ZMO0722 (Endothelin-converting enzyme 1), Zymomonas mobilis

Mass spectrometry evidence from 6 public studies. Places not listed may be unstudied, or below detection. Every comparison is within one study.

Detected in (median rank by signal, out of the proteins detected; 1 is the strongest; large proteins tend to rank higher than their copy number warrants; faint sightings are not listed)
- cultured cells | rank 140 of 1500 (6 studies, 56 to 160)

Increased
- cell pellets of Zymomonas mobilis ZM4 expressing Caulobacter crescentus glycosyl hydrolase GH3 | cellobiose-adapted growth vs glucose growth | 1.6× (n=3)
- cell pellets of Zymomonas mobilis ZM4 expressing Caulobacter crescentus glycosyl hydrolase GH3 | sucrose-adapted growth vs glucose growth | 1.6× (n=3)
- Zymomonas mobilis ZM4 cells grown in rich medium with glucose | aerobic vs anaerobic growth, rich medium, growth phase | 1.9× (n=3)
- Zymomonas mobilis ZM4 cells grown in rich medium with glucose | aerobic vs anaerobic growth, rich medium, stationary phase | 2× (n=3)
- Zymomonas mobilis ZM4 cultures grown anaerobically | 0.3 M ethanol vs untreated minimal medium | 2.1× (n=3)
- Zymomonas mobilis ZM4 cultures grown anaerobically | 0.6 M ethanol vs untreated minimal medium | 1.8× (n=3)
- Zymomonas mobilis ZM4 cultures grown anaerobically | 0.8 M ethanol vs untreated minimal medium | 1.6× (n=3)

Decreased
- extracellular fraction (culture supernatant) of Zymomonas mobilis ZM4 expressing Caulobacter crescentus glycosyl hydrolase GH3 | cellobiose-adapted growth vs glucose growth | 1.9× (n=3)
- Zymomonas mobilis ZM4 cultures grown anaerobically | 50% hydrolysate vs minimal medium | 2× (n=3)
- Zymomonas mobilis ZM4 cultures grown anaerobically | 100% hydrolysate vs minimal medium | 3.4× (n=3)